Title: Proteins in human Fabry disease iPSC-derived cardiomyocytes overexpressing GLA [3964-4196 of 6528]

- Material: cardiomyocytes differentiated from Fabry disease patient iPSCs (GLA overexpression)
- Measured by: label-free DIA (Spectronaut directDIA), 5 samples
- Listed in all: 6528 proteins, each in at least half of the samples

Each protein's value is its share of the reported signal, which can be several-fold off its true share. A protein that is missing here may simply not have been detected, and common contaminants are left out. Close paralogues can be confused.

gene	protein name	abundance (ppm)
ARHGEF11	Rho guanine nucleotide exchange factor 11	16
SLC33A1	Acetyl-coenzyme A transporter 1	16
PTRH1	Peptidyl-tRNA hydrolase	16
NT5DC1	5'-nucleotidase domain-containing protein 1	16
NUDT14	Uridine diphosphate glucose pyrophosphatase NUDT14	16
TTC9C	Tetratricopeptide repeat protein 9C	16
RASA1	Ras GTPase-activating protein 1	16
RRAGD	Ras-related GTP-binding protein D	16
CHMP7	Charged multivesicular body protein 7	16
CBLB	E3 ubiquitin-protein ligase CBL-B	16
ANKRD17	Ankyrin repeat domain-containing protein 17	16
NCS1	Neuronal calcium sensor 1	16
DHFR	Dihydrofolate reductase	16
PHKB	Phosphorylase b kinase regulatory subunit beta	16
MTHFS	5-formyltetrahydrofolate cyclo-ligase	16
EMG1	Ribosomal RNA small subunit methyltransferase NEP1	16
GAS6	Growth arrest-specific protein 6	16
DPEP1	Dipeptidase 1	16
TRIM26	Tripartite motif-containing protein 26	16
TMEM161A	Transmembrane protein 161A	16
SEC61A2	Protein transport protein Sec61 subunit alpha isoform 2	16
CWF19L1	CWF19-like protein 1	16
DKK3	Dickkopf-related protein 3	16
CHD2	Chromodomain-helicase-DNA-binding protein 2	16
ANKZF1	tRNA endonuclease ANKZF1	15
PDS5A	Sister chromatid cohesion protein PDS5 homolog A	15
RAB33B	Ras-related protein Rab-33B	15
CD99L2	CD99 antigen-like protein 2	15
COG2	Conserved oligomeric Golgi complex subunit 2	15
DNAJC7	DnaJ homolog subfamily C member 7	15
TEAD3	Transcriptional enhancer factor TEF-5	15
SIPA1L2	Signal-induced proliferation-associated 1-like protein 2	15
NFYC	Nuclear transcription factor Y subunit gamma	15
MAN1C1	Mannosyl-oligosaccharide 1,2-alpha-mannosidase IC	15
MTMR6	Phosphatidylinositol-3,5-bisphosphate 3-phosphatase MTMR6	15
BRCC3	Lys-63-specific deubiquitinase BRCC36	15
AAAS	Aladin	15
MB21D2	Nucleotidyltransferase MB21D2	15
MROH1	Maestro heat-like repeat-containing protein family member 1	15
MZT2B	Mitotic-spindle organizing protein 2B	15
DNAJC1	DnaJ homolog subfamily C member 1	15
RPP38	Ribonuclease P protein subunit p38	15
EGLN1	Egl nine homolog 1	15
POLR2L	DNA-directed RNA polymerases I, II, and III subunit RPABC5	15
CCM2	Cerebral cavernous malformations 2 protein	15
WDR74	WD repeat-containing protein 74	15
HLA-C	HLA class I histocompatibility antigen, C alpha chain	15
TMOD2	Tropomodulin-2	15
MELTF	Melanotransferrin	15
TMEM208	Transmembrane protein 208	15
ATG9A	Autophagy-related protein 9A	15
AKAP8L	A-kinase anchor protein 8-like	15
UBR3	E3 ubiquitin-protein ligase UBR3	15
QPCTL	Glutaminyl-peptide cyclotransferase-like protein	15
FAM234A	Protein FAM234A	15
MT-ND5	NADH-ubiquinone oxidoreductase chain 5	15
STK25	Serine/threonine-protein kinase 25	15
UBR1	E3 ubiquitin-protein ligase UBR1	15
VPS11	Isoform of Q9H270, Vacuolar protein sorting-associated protein 11 homolog	15
HIF1AN	Hypoxia-inducible factor 1-alpha inhibitor	15
CNOT2	CCR4-NOT transcription complex subunit 2	15
LRRC20	Leucine-rich repeat-containing protein 20	15
RBM22	Pre-mRNA-splicing factor RBM22	15
PRPSAP1	Phosphoribosyl pyrophosphate synthase-associated protein 1	15
BTAF1	TATA-binding protein-associated factor 172	15
IPO11	Importin-11	15
SNAPIN	SNARE-associated protein Snapin	15
PXMP2	Peroxisomal membrane protein 2	15
MBD3	Methyl-CpG-binding domain protein 3	15
TTC38	Tetratricopeptide repeat protein 38	15
CAMK1D	Calcium/calmodulin-dependent protein kinase type 1D	15
GNB4	Guanine nucleotide-binding protein subunit beta-4	15
C19orf25	UPF0449 protein C19orf25	15
ATP6AP2	Renin receptor	15
CETN2	Centrin-2	15
TRAPPC2/TRAPPC2B	Trafficking protein particle complex subunit 2	15
LIMS1	LIM and senescent cell antigen-like-containing domain protein 1	15
RNF20	E3 ubiquitin-protein ligase BRE1A	15
AAMDC	Mth938 domain-containing protein	15
PPP3CB	Serine/threonine-protein phosphatase 2B catalytic subunit beta isoform	15
DST	Dystonin	15
DHX57	Putative ATP-dependent RNA helicase DHX57	15
MKKS	Alternative protein MKKS	15
PAGR1	PAXIP1-associated glutamate-rich protein 1	15
AACS	Acetoacetyl-CoA synthetase	15
XAB2	Pre-mRNA-splicing factor SYF1	15
TIMM21	Mitochondrial import inner membrane translocase subunit Tim21	15
RPS6KB1	Ribosomal protein S6 kinase beta-1	15
DYM	Dymeclin	15
SPRYD7	SPRY domain-containing protein 7	15
FBXO3	F-box only protein 3	15
SCARF2	Scavenger receptor class F member 2	15
CDC42BPA	Serine/threonine-protein kinase MRCK alpha	15
SDHD	Succinate dehydrogenase [ubiquinone] cytochrome b small subunit, mitochondrial	15
DAB2	Disabled homolog 2	15
GGA2	ADP-ribosylation factor-binding protein GGA2	15
MAGI1	Membrane-associated guanylate kinase, WW and PDZ domain-containing protein 1	15
ALG12	Dol-P-Man:Man(7)GlcNAc(2)-PP-Dol alpha-1,6-mannosyltransferase	15
EIF4EBP2	Eukaryotic translation initiation factor 4E-binding protein 2	15
WBP2	Isoform of Q969T9, WW domain-binding protein 2	15
PRKD1	Serine/threonine-protein kinase D1	15
DMAC1	Distal membrane-arm assembly complex protein 1	15
DPCD	Protein DPCD	15
DNAJC2	DnaJ homolog subfamily C member 2	15
UBL5	Ubiquitin-like protein 5	15
TACC1	Transforming acidic coiled-coil-containing protein 1	15
GGPS1	Geranylgeranyl pyrophosphate synthase	15
VWA5A	von Willebrand factor A domain-containing protein 5A	15
VAMP7	Vesicle-associated membrane protein 7	15
NF1	Neurofibromin	15
SEPHS1	Selenide, water dikinase 1	15
PLXNA1	Plexin-A1	15
ZNF346	Zinc finger protein 346	15
BOD1	Biorientation of chromosomes in cell division protein 1	15
CASC3	Protein CASC3	15
CXorf38	Uncharacterized protein CXorf38	15
BRD8	Bromodomain-containing protein 8	15
GPATCH1	G patch domain-containing protein 1	15
OSGEPL1	tRNA N6-adenosine threonylcarbamoyltransferase, mitochondrial	15
RAB11FIP5	Isoform of Q9BXF6, Rab11 family-interacting protein 5	15
ARMC8	Armadillo repeat-containing protein 8	15
RUFY1	RUN and FYVE domain-containing protein 1	15
GTF3C3	General transcription factor 3C polypeptide 3	15
GSTM1	Glutathione S-transferase Mu 1	15
ARMCX6	Protein ARMCX6	15
MAP2K3	Dual specificity mitogen-activated protein kinase kinase 3	15
PARG	Poly(ADP-ribose) glycohydrolase	15
FMNL3	Formin-like protein 3	15
GTF2H3	General transcription factor IIH subunit 3	15
RELCH	RAB11-binding protein RELCH	15
BAD	Bcl2-associated agonist of cell death	15
RABGGTB	Geranylgeranyl transferase type-2 subunit beta	15
LTN1	E3 ubiquitin-protein ligase listerin	15
NUDCD3	NudC domain-containing protein 3	15
GPRIN3	G protein-regulated inducer of neurite outgrowth 3	15
ABTB2	Ankyrin repeat and BTB/POZ domain-containing protein 2	15
RAP1A	Ras-related protein Rap-1A	15
MFAP2	Microfibrillar-associated protein 2	15
MTA3	Metastasis-associated protein MTA3	15
TAF6L	TAF6-like RNA polymerase II p300/CBP-associated factor-associated factor 65 kDa subunit 6L	15
COG4	Conserved oligomeric Golgi complex subunit 4	15
TRAF6	TNF receptor-associated factor 6	15
TXNDC15	Thioredoxin domain-containing protein 15	15
RAP2A	Ras-related protein Rap-2a	15
SULF1	Extracellular sulfatase Sulf-1	15
FADS1	Acyl-CoA (8-3)-desaturase	15
COPZ2	Coatomer subunit zeta-2	15
NR3C1	Glucocorticoid receptor	15
XPO6	Exportin-6	15
PTPRA	Receptor-type tyrosine-protein phosphatase alpha	15
DCLK2	Serine/threonine-protein kinase DCLK2	14
ABCD1	ATP-binding cassette sub-family D member 1	14
SNX8	Sorting nexin-8	14
TCEAL3	Transcription elongation factor A protein-like 3	14
COL4A6	Collagen alpha-6(IV) chain	14
AK6	Adenylate kinase isoenzyme 6	14
PRPF38B	Pre-mRNA-splicing factor 38B	14
PRCC	Proline-rich protein PRCC	14
NHERF2	Na(+)/H(+) exchange regulatory cofactor NHE-RF2	14
FAM210B	Protein FAM210B, mitochondrial	14
CD58	Lymphocyte function-associated antigen 3	14
MAGED4	Melanoma-associated antigen D4	14
PDPK1	3-phosphoinositide-dependent protein kinase 1	14
NUDT11	Diphosphoinositol polyphosphate phosphohydrolase 3-beta	14
NCOA7	Nuclear receptor coactivator 7	14
GSPT2	Eukaryotic peptide chain release factor GTP-binding subunit ERF3B	14
NOTCH3	Neurogenic locus notch homolog protein 3	14
SNF8	Vacuolar-sorting protein SNF8	14
DDR2	Discoidin domain-containing receptor 2	14
ARIH1	E3 ubiquitin-protein ligase ARIH1	14
MCU	Calcium uniporter protein, mitochondrial	14
KDM3B	Lysine-specific demethylase 3B	14
NAA38	N-alpha-acetyltransferase 38, NatC auxiliary subunit	14
CTSE	Cathepsin E	14
TMEM163	Transmembrane protein 163	14
TMEM160	Transmembrane protein 160	14
KIF3A	Kinesin-like protein KIF3A	14
VPS33B	Vacuolar protein sorting-associated protein 33B	14
MTMR9	Myotubularin-related protein 9	14
FNBP4	Formin-binding protein 4	14
MEIS2	Homeobox protein Meis2	14
ANKRD13A	Ankyrin repeat domain-containing protein 13A	14
NFKB2	Nuclear factor NF-kappa-B p100 subunit	14
SH3D19	SH3 domain-containing protein 19	14
PURB	Transcriptional regulator protein Pur-beta	14
POP7	Ribonuclease P protein subunit p20	14
NAXD	ATP-dependent (S)-NAD(P)H-hydrate dehydratase	14
MTX3	Metaxin-3	14
TRMT1	tRNA (guanine(26)-N(2))-dimethyltransferase	14
GPD1L	Glycerol-3-phosphate dehydrogenase 1-like protein	14
CCDC93	Coiled-coil domain-containing protein 93	14
MRPL57	Large ribosomal subunit protein mL63	14
NT5E	5'-nucleotidase	14
DUOX2	Dual oxidase 2	14
NLE1	Notchless protein homolog 1	14
MRPL21	Large ribosomal subunit protein bL21m	14
BCCIP	BRCA2 and CDKN1A-interacting protein	14
SRGAP1	SLIT-ROBO Rho GTPase-activating protein 1	14
NOB1	RNA-binding protein NOB1	14
DLG3	Disks large homolog 3	14
PPP1R21	Protein phosphatase 1 regulatory subunit 21	14
DIP2C	Disco-interacting protein 2 homolog C	14
FRG1	Protein FRG1	14
GCOM1	GCOM1 readthrough, GCOM1, MYZAP-POLR2M combined locus	14
MAP4K5	Mitogen-activated protein kinase kinase kinase kinase 5	14
IBA57	Iron-sulfur cluster assembly factor IBA57, mitochondrial	14
CNOT7	CCR4-NOT transcription complex subunit 7	14
CDK7	Cyclin-dependent kinase 7	14
LRCH1	Leucine-rich repeat and calponin homology domain-containing protein 1	14
MMP2	72 kDa type IV collagenase	14
MICOS10	MICOS complex subunit MIC10	14
CADM4	Cell adhesion molecule 4	14
RNASET2	Ribonuclease T2	14
EMC6	ER membrane protein complex subunit 6	14
TSPAN14	Tetraspanin-14	14
OPTN	Optineurin	14
AGPAT3	1-acyl-sn-glycerol-3-phosphate acyltransferase gamma	14
RPA2	Replication protein A 32 kDa subunit	14
SPEG	Striated muscle preferentially expressed protein kinase	14
RNF31	E3 ubiquitin-protein ligase RNF31	14
CA2	Carbonic anhydrase 2	14
SYNC	Syncoilin	14
HMGN3	Isoform of Q15651, High mobility group nucleosome-binding domain-containing protein 3	14
CRBN	Protein cereblon	14
STC2	Stanniocalcin-2	14
TMEM223	Transmembrane protein 223	14
GOLM2	Protein GOLM2	14
NOL3	Nucleolar protein 3	14
JAG1	Protein jagged-1	14
NUP43	Nucleoporin Nup43	14
CLN5	Bis(monoacylglycero)phosphate synthase CLN5	14
POMP	Proteasome maturation protein	14
DCBLD2	Discoidin, CUB and LCCL domain-containing protein 2	14